## ZMO0222 – DUF1330 domain-containing protein, Zymomonas mobilis

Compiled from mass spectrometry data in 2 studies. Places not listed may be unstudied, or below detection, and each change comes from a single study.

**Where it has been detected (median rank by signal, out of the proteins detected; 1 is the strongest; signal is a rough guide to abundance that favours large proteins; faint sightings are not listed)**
• cultured cells [#940 of 1500 (1 study)]

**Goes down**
• cellobiose-adapted growth vs glucose growth [cell pellets of Zymomonas mobilis ZM4 expressing Caulobacter crescentus glycosyl hydrolase GH3]: 2.8x (n=3)
• 0.3 M ethanol vs untreated minimal medium [Zymomonas mobilis ZM4 cultures grown anaerobically]: 1.5x (n=3)
• 0.6 M ethanol vs untreated minimal medium [Zymomonas mobilis ZM4 cultures grown anaerobically]: 1.6x (n=3)
• 0.15 M isobutanol vs untreated minimal medium [Zymomonas mobilis ZM4 cultures grown anaerobically]: 1.8x (n=4)